== lepB (Signal peptidase I), Pseudomonas aeruginosa ==

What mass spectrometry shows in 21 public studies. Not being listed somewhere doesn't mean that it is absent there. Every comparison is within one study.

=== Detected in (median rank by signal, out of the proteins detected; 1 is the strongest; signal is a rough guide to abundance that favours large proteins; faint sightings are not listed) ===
- cultured cells (Pseudomonas aeruginosa with Pseudomonas phage WCHPA-P1)	#240 of 3400 (1 study)
- cultured cells (Pseudomonas aeruginosa with Pseudomonas phage phiKZ)	#620 of 3000 (2 studies, 580 to 650)
- pellicle biofilm	#490 of 1800 (1 study)
- intracellular in epithelial cells (Pseudomonas aeruginosa with Homo sapiens)	#1000 of 4200 (1 study)
- cultured cells	#840 of 2800 (15 studies, middle half 560 to 1000)

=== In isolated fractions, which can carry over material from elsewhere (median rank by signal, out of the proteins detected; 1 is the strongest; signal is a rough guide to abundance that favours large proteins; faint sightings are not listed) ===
- cultured cells, membranes	#360 of 3600 (1 study)
- cultured cells, extracellular vesicles	#230 of 1200 (1 study)
- cultured cells, soluble fraction	#660 of 2200 (1 study)

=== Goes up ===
- carbenicillin (4 h) vs untreated 4 h control [Pseudomonas aeruginosa clinical isolate LESB58 grown in cation-adjusted Mueller-Hinton broth]: 2.2× (n=4)
- nutrient-replete growth vs 48 h nitrogen starvation [Pseudomonas aeruginosa UCBPP-PA14 cells in MOPS minimal medium]: 2.4× (n=4)

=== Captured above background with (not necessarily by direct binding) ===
- heme probe IW39 vs DMSO, cells grown in minimal medium [probe-labelled, biotin-enriched proteins from Pseudomonas aeruginosa PAO1 cells]: 2.1× (n=4)